Insoluble protein fraction from stressed Escherichia coli cell lysates (rows 1–273 of 1094)

Lysates of Escherichia coli were treated in vitro with monovalent copper under anaerobic conditions, divalent copper under aerobic conditions, or heat at 45°C. Untreated lysates kept at 30°C served as controls. The protein that became insoluble was collected by centrifugation and identified by label-free mass spectrometry. Copper can bind cysteine and histidine side chains and displace native metal ions, and the study tests whether this drives proteins to misfold and aggregate.

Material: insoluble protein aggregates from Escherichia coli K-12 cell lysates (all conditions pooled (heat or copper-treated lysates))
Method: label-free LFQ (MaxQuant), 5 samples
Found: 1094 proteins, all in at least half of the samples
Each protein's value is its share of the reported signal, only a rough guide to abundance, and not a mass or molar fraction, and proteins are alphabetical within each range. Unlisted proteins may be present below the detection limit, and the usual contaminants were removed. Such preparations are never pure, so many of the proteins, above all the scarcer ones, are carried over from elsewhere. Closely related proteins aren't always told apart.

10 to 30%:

| symbol | accession | usual location |
| --- | --- | --- |
| tufB/tufA | P0CE48 | cytoplasm and cell inner membrane |

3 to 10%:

| gene | protein id |
| --- | --- |
| rpsC | P0A7V3 |

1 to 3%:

| gene name | protein id |
| --- | --- |
| adhE | P0A9Q7 |
| gapA | P0A9B2 |
| glpK | P0A6F3 |
| rplB | P60422 |
| rplE | P62399 |
| rplF | P0AG55 |
| rplO | P02413 |
| rpoB | P0A8V2 |
| rpoC | P0A8T7 |
| rpsB | P0A7V0 |
| rpsD | P0A7V8 |
| rpsE | P0A7W1 |
| rpsG | P02359 |
| rpsJ | P0A7R5 |
| rpsK | P0A7R9 |
| rpsM | P0A7S9 |
| tnaA | P0A853 |

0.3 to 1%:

| symbol | accession |
| --- | --- |
| aceE | P0AFG8 |
| ackA | P0A6A3 |
| atpD | P0ABB4 |
| eno | P0A6P9 |
| fbaA | P0AB71 |
| fusA | P0A6M8 |
| gatY | P0C8J6 |
| gltA | P0ABH7 |
| grcA | P68066 |
| infB | P0A705 |
| metK | P0A817 |
| nirB | P08201 |
| pflB | P09373 |
| pgk | P0A799 |
| purA | P0A7D4 |
| putA | P09546 |
| rbsB | P02925 |
| rfbB | P37759 |
| rho | P0AG30 |
| rplA | P0A7L0 |
| rplC | P60438 |
| rplD | P60723 |
| rplI | P0A7R1 |
| rplJ | P0A7J3 |
| rplK | P0A7J7 |
| rplL | P0A7K2 |
| rplM | P0AA10 |
| rplN | P0ADY3 |
| rplP | P0ADY7 |
| rplQ | P0AG44 |
| rplS | P0A7K6 |
| rplT | P0A7L3 |
| rplU | P0AG48 |
| rplV | P61175 |
| rpmB | P0A7M2 |
| rpoA | P0A7Z4 |
| rpsA | P0AG67 |
| rpsH | P0A7W7 |
| rpsI | P0A7X3 |
| rpsL | P0A7S3 |
| rpsN | P0AG59 |
| rpsP | P0A7T3 |
| rpsQ | P0AG63 |
| rpsR | P0A7T7 |
| speA | P21170 |
| sucA | P0AFG3 |
| tdcB | P0AGF6 |
| tig | P0A850 |

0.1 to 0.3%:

| gene name | accession | usual location |
| --- | --- | --- |
| accA | P0ABD5 | cytoplasm |
| accC | P24182 |  |
| aceF | P06959 |  |
| acnB | P36683 |  |
| acpP | P0A6A8 | cytoplasm |
| ahpC | P0AE08 | cytoplasm |
| alaS | P00957 | cytoplasm |
| arnA | P77398 |  |
| aspA | P0AC38 |  |
| atpA | P0ABB0 | cell inner membrane |
| cspE | P0A972 | cytoplasm |
| deaD | P0A9P6 | cytoplasm |
| dnaK | P0A6Y8 | cytoplasm and cell inner membrane |
| dps | P0ABT2 | cytoplasm and nucleoid |
| fabB | P0A953 | cytoplasm |
| fabZ | P0A6Q6 | cytoplasm |
| fumA | P0AC33 |  |
| glmM | P31120 |  |
| glnS | P00962 | cytoplasm |
| glpD | P13035 | cytoplasm |
| glyQ | P00960 | cytoplasm |
| glyS | P00961 | cytoplasm |
| gmhA | P63224 | cytoplasm |
| gnd | P00350 |  |
| groEL | P0A6F5 | cytoplasm |
| guaA | P04079 |  |
| guaB | P0ADG7 |  |
| gyrB | P0AES6 | cytoplasm |
| helD | P15038 |  |
| hemL | P23893 | cytoplasm |
| hns | P0ACF8 | cytoplasm and nucleoid |
| hslU | P0A6H5 | cytoplasm |
| hupA | P0ACF0 | cytoplasm and nucleoid |
| icd | P08200 |  |
| ileS | P00956 | cytoplasm |
| infC | P0A707 | cytoplasm |
| iscS | P0A6B7 | cytoplasm |
| kdsA | P0A715 | cytoplasm |
| lepA | P60785 | cell inner membrane |
| lipA | P60716 | cytoplasm |
| lon | P0A9M0 | cytoplasm |
| lpdA | P0A9P0 | cytoplasm and cell inner membrane |
| lpp | P69776 | cell outer membrane and secreted |
| lysS | P0A8N3 | cytoplasm |
| maeA | P26616 |  |
| malE | P0AEX9 | periplasm |
| nanA | P0A6L4 | cytoplasm |
| narG | P09152 | cell membrane |
| nrdA | P00452 |  |
| nuoC | P33599 | cytoplasm and cell inner membrane |
| nusA | P0AFF6 | cytoplasm |
| ompA | P0A910 | cell outer membrane |
| pckA | P22259 | cytoplasm |
| pepN | P04825 | cell inner membrane |
| pgm | P36938 | cytoplasm |
| pheT | P07395 | cytoplasm |
| pmbA | P0AFK0 | cytoplasm |
| pnp | P05055 | cytoplasm |
| ppc | P00864 |  |
| proQ | P45577 | cytoplasm |
| proS | P16659 | cytoplasm |
| prs | P0A717 | cytoplasm |
| pta | P0A9M8 | cytoplasm |
| ptsI | P08839 | cytoplasm |
| pykA | P21599 |  |
| pykF | P0AD61 |  |
| pyrG | P0A7E5 | cytoplasm |
| recA | P0A7G6 | cytoplasm |
| rfbA | P37744 |  |
| rfbD | P37760 |  |
| rplR | P0C018 |  |
| rplW | P0ADZ0 |  |
| rplX | P60624 |  |
| rplY | P68919 |  |
| rpsO | P0ADZ4 |  |
| rpsS | P0A7U3 |  |
| secB | P0AG86 | cytoplasm |
| selB | P14081 | cytoplasm |
| serS | P0A8L1 | cytoplasm |
| sucB | P0AFG6 |  |
| sucC | P0A836 |  |
| sucD | P0AGE9 |  |
| talB | P0A870 | cytoplasm |
| tdh | P07913 | cytoplasm |
| thrS | P0A8M3 | cytoplasm |
| tpx | P0A862 | periplasm and cytoplasm |
| treC | P28904 | cytoplasm |
| trpS | P00954 | cytoplasm |
| tsf | P0A6P1 | cytoplasm |
| typA | P32132 |  |
| ycaO | P75838 |  |
| yjhU | P39356 |  |

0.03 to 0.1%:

| gene | protein id | usual location |
| --- | --- | --- |
| accD | P0A9Q5 | cytoplasm |
| add | P22333 |  |
| arcA | P0A9Q1 | cytoplasm |
| aroB | P07639 | cytoplasm |
| asd | P0A9Q9 |  |
| asnS | P0A8M0 | cytoplasm |
| aspC | P00509 | cytoplasm |
| aspS | P21889 | cytoplasm |
| atpG | P0ABA6 | cell inner membrane |
| cadA | P0A9H3 | cytoplasm |
| clpA | P0ABH9 |  |
| clpX | P0A6H1 |  |
| cra | P0ACP1 |  |
| crp | P0ACJ8 |  |
| crr | P69783 | cytoplasm |
| cspC | P0A9Y6 | cytoplasm |
| dadA | P0A6J5 | cell inner membrane |
| der | P0A6P5 |  |
| dnaJ | P08622 | cytoplasm |
| epd | P0A9B6 | cytoplasm |
| ettA | P0A9W3 | cytoplasm |
| fabD | P0AAI9 |  |
| fabH | P0A6R0 | cytoplasm |
| fabI | P0AEK4 |  |
| fbp | P0A993 | cytoplasm |
| ftsZ | P0A9A6 | cytoplasm |
| gadB/gadA | P69910 | cytoplasm and membrane |
| galF | P0AAB6 |  |
| galU | P0AEP3 |  |
| gatB | P37188 | cytoplasm |
| gatD | P0A9S3 |  |
| glf | P37747 |  |
| glk | P0A6V8 | cytoplasm |
| glnA | P0A9C5 | cytoplasm |
| glpA | P0A9C0 | cell inner membrane |
| gltX | P04805 | cytoplasm |
| glyA | P0A825 | cytoplasm |
| gpmA | P62707 |  |
| groES | P0A6F9 | cytoplasm |
| grxD | P0AC69 | cytoplasm |
| gyrA | P0AES4 | cytoplasm |
| hisS | P60906 | cytoplasm |
| hldE | P76658 |  |
| hsdM | P08957 |  |
| hsdR | P08956 |  |
| htpG | P0A6Z3 | cytoplasm and cell inner membrane |
| iscR | P0AGK8 |  |
| iscU | P0ACD4 |  |
| ispG | P62620 |  |
| kbl | P0AB77 |  |
| leuS | P07813 | cytoplasm |
| lrp | P0ACJ0 |  |
| maeB | P76558 |  |
| malP | P00490 |  |
| malQ | P15977 | cytoplasm |
| mdh | P61889 |  |
| metG | P00959 | cytoplasm |
| miaB | P0AEI1 | cytoplasm |
| minD | P0AEZ3 | cell inner membrane |
| mreB | P0A9X4 | cytoplasm |
| mukB | P22523 | cytoplasm and nucleoid |
| murA | P0A749 | cytoplasm |
| nagC | P0AF20 |  |
| narH | P11349 | cell membrane |
| ndh | P00393 | cell inner membrane |
| ndk | P0A763 | cytoplasm |
| nfuA | P63020 |  |
| nuoG | P33602 | cytoplasm and cell inner membrane |
| oppA | P23843 | periplasm |
| pcnB | P0ABF1 | cytoplasm and cell inner membrane |
| pfkA | P0A796 | cytoplasm |
| pheS | P08312 | cytoplasm |
| ppa | P0A7A9 | cytoplasm |
| ppiC | P0A9L5 | cytoplasm |
| preT | P76440 |  |
| raiA | P0AD49 |  |
| rapA | P60240 |  |
| rbsA | P04983 | cell inner membrane |
| rfbC | P37745 |  |
| rlmN | P36979 | cytoplasm |
| rluB | P37765 |  |
| rnb | P30850 | cytoplasm |
| rne | P21513 | cytoplasm and cell inner membrane |
| rpmA | P0A7L8 |  |
| rpmC | P0A7M6 |  |
| rpmD | P0AG51 |  |
| rpmE | P0A7M9 |  |
| rpoD | P00579 | cytoplasm |
| rpsF | P02358 |  |
| rpsU | P68679 |  |
| rraB | P0AF90 | cytoplasm |
| rsmC | P39406 | cytoplasm |
| sdhA | P0AC41 | cell inner membrane |
| secA | P10408 | cell inner membrane and cytoplasm |
| sodA | P00448 |  |
| srmB | P21507 | cytoplasm |
| sthA | P27306 | cytoplasm |
| suhB | P0ADG4 | cytoplasm |
| thrA | P00561 |  |
| tktA | P27302 |  |
| tpiA | P0A858 | cytoplasm |
| tyrB | P04693 | cytoplasm |
| tyrS | P0AGJ9 | cytoplasm |
| ucpA | P37440 |  |
| udk | P0A8F4 | cytoplasm |
| udp | P12758 | cytoplasm |
| upp | P0A8F0 |  |
| valS | P07118 | cytoplasm |
| xthA | P09030 |  |
| yaeH | P62768 |  |
| ychF | P0ABU2 |  |
| ydfG | P39831 |  |
| yfiF | P0AGJ5 |  |
| zwf | P0AC53 |  |

Values are each protein's share of the total intensity in the insoluble fraction, pooled across the heat and copper treatments, not absolute amounts. Ribosomal proteins of both subunits, elongation factor Tu and the RNA polymerase core subunits dominate the top of the list. Large ribonucleoprotein complexes sediment readily, so their prominence partly reflects co-sedimentation rather than misfolding alone. Abundant metabolic enzymes such as glyceraldehyde-3-phosphate dehydrogenase, AdhE, pyruvate formate-lyase and tryptophanase also rank high, in line with metabolic enzymes being common aggregation targets.